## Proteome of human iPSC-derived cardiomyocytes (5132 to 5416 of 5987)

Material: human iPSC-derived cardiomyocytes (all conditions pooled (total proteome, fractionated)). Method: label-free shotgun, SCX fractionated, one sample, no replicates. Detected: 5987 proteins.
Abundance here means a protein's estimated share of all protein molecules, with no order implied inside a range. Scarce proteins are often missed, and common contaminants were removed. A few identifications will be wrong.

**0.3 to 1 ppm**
- ACAP2
- ACTA1
- ADCK5
- ADCY10
- ADGRB3
- ADGRD1
- ADGRG6
- AHDC1
- AJUBA
- ALG3
- ANKRD26
- ANKS1B
- ANO8
- ANTXR1
- AOAH
- AOC3/AOC2
- ARAF
- ARHGAP42
- ARHGEF10
- ARHGEF17
- ARHGEF26
- ARID4B
- ASCC1
- ASPM
- ATF7IP
- ATP7B
- ATXN1
- AVEN
- BEND3
- CACNA1E
- CAPN5
- CBLL1
- CCDC162P
- CCDC32
- CCDC40
- CCDC88B
- CCDC9
- CCDC97
- CCNB1
- CD109
- CDH6
- CDK14
- CECR2
- CENPF
- CEP131
- CEP152
- CFAP74
- CHD8/CHD9
- CHN1
- CLCN6
- CLEC14A
- CNTLN
- CNTRL
- COLEC12
- COX17
- CRTC1
- CSPP1
- CSTF2T
- CTDP1
- CWC22
- CYYR1
- DCAF5
- DDX10
- DDX4
- DDX49
- DENND4A
- DENND6A
- DERA
- DIAPH2
- DIPK1C
- DIS3L2
- DLG3
- DNMT3B
- DOCK1
- DOCK9
- DPH2
- DRP2
- DSN1
- DZIP3
- EDEM3
- EFR3A
- EHMT1
- EMILIN1
- EML1
- ENPP1
- ENPP4/ENPP7
- EP300
- ERC2
- ERCC4
- EVI5L
- EXT2
- FAF1
- FARP2
- FHDC1
- FIGN
- FREM2
- GBP1
- GCFC2
- GCKR
- GGA1
- GGNBP2
- GIT1
- GNAO1
- GOLM2
- GRIN2D
- GRK5
- GSPT2
- GTF2E2
- GTPBP3
- HAP1
- HDAC6
- HELQ
- HJURP
- ICA1
- IFT81
- IGSF3
- IKZF3
- IQSEC3
- ITCH
- ITPR2
- ITPRID1
- JMJD1C
- KAT6B
- KBTBD11
- KCNB2
- KCT2
- KDM5C
- KIAA0586
- KIF1B
- KMT2D
- KYAT1
- LCORL
- LIMD1
- LIN28B
- LRCH1
- LRRC41
- LSAMP
- MAP2
- MAP4K2
- MAP4K5
- MAPK6
- MEGF10
- MEIOSIN
- Mgu
- MIDEAS
- MOCS1
- MROH1
- MSANTD2
- MYCBP2
- MYH2
- MYO5A
- MYO7A
- MYO9B
- MYT1L
- NCKIPSD
- NCOR2
- NEDD4
- NGLY1
- NHSL2
- NLRP3
- NMBR
- NOMO1
- NOTCH2
- NR1D2
- NR2C2
- NUMB
- ONECUT2
- ORC3
- PCDH11X/PCDH11Y
- PCDHB2
- PCDHGB6/PCDHGB7
- PCMTD1
- PDE9A
- PDZD2
- PEG3
- PEX5L
- PHLDB1
- PHLPP1
- PIGN
- PJA2
- PKD1L1
- PLCD1
- PLEKHG4
- PLEKHH1
- PLEKHH3
- PLEKHM3
- PLPP7
- PLXDC2
- PPFIA1
- PPP1R26
- PPP6R2
- PRICKLE1
- PTPN2
- PTPRM
- PUM2
- PUS7L
- RAB27A
- RAB3IL1
- RAI1
- RALBP1
- RALGAPB
- RAPGEF1
- RAPSN
- RB1
- RBM33
- REL
- RERE
- RFX5
- RIC8B
- RICTOR
- RIMBP3/RIMBP3B/RIMBP3C
- RIMS1
- RIOK3
- RNASEH2A
- ROBO1
- RREB1
- RUFY1
- RYBP
- SAMD4A
- SAP130
- SARDH
- SBF2
- SERAC1
- SETX
- SGO1
- SH3KBP1
- SIX2
- SLC27A1
- SLC9A1
- SLU7
- SMARCD1
- SMG5
- SMOX
- SNAP91
- SNX8
- SP1
- SPATA31G1
- SPEF2
- SPEG
- SRGAP2/SRGAP2B/SRGAP2C
- STAT2
- STRIP1
- SVEP1
- SWAP70
- SYCP2
- SYNE4
- TAF6L
- TAPT1
- TASOR
- TASOR2
- TBC1D32
- TDP2
- TET1
- TGOLN2
- TMCC1
- TMEM131L
- TMEM143
- TMOD3
- TMPRSS13
- TMT1A
- TPD52L1
- TPX2
- TRIM56
- TSC2
- TSHR
- TTYH3
- UBAC1
- UHRF2
- ULK4
- USP19
- USP24
- USP27X
- USP46
- UTP6
- VEPH1
- VPS13A
- WDR70
- ZBTB41
- ZNF292
- ZNF316
- ZNF394
- ZNF462
- ZNF844
- ZNG1C/ZNG1A/ZNG1B/…
- ZRANB1